**Polar metabolites (negative-ion LC-MS) in wild-type mouse CD19-BBz CD8 CAR-T cells**

Mouse CD8 T cells were activated with anti-CD3/CD28 beads, transduced with a CD19-targeting CAR carrying a 4-1BB costimulatory domain, expanded for six days with IL-2 and enriched for CAR-positive cells. Polar metabolites were extracted in methanol/acetonitrile/water and measured by reversed-phase LC-MS in negative ion mode. These are the wild-type cells serving as the baseline in a study of the mitochondrial Complex I inhibitor MCJ (DnaJC15).

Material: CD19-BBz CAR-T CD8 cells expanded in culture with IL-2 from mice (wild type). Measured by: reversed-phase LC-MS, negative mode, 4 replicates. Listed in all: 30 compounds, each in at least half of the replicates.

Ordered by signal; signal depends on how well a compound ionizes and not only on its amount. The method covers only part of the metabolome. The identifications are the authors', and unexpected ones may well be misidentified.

| Rank | Metabolite |
| --- | --- |
| 1 | Lactic acid |
| 2 | Pyrophosphate |
| 3 | Glyceraldehyde 3-phosphate or Dihydroxyacetone phosphate |
| 4 | Citric acid |
| 5 | Malic acid |
| 6 | UDP-N-acetylglucosamine |
| 7 | N-Glycolylneuraminic acid |
| 8 | Dimethylglycine |
| 9 | Succinic acid |
| 10 | Fumaric acid |
| 11 | Ribose 1-phosphate |
| 12 | UDP-glucose |
| 13 | Glucose 6-phosphate or Glucose 1-phosphate |
| 14 | N-Acetylneuraminic acid |
| 15 | Pyruvic acid |
| 16 | CDP |
| 17 | ADP-ribose |
| 18 | Glucose |
| 19 | 2-Hydroxyglutaric acid or Citramalic acid |
| 20 | Mannitol or Sorbitol |
| 21 | 4-Pyridoxic acid |
| 22 | Sedoheptulose 1-phosphate or Sedoheptulose 7-phosphate |
| 23 | ATP |
| 24 | UTP |
| 25 | Maltose |
| 26 | 2-Phosphoglyceric acid or 3-Phosphoglyceric acid |
| 27 | 2-Oxoglutaric acid |
| 28 | Phosphocreatine |
| 29 | dTMP |
| 30 | Sphinganine 1-phosphate |

Lactate gives the strongest signal, which fits the aerobic glycolysis typical of activated, proliferating T cells. N-glycolylneuraminic acid is more intense than N-acetylneuraminic acid, as expected for mouse cells, which make the glycolyl form.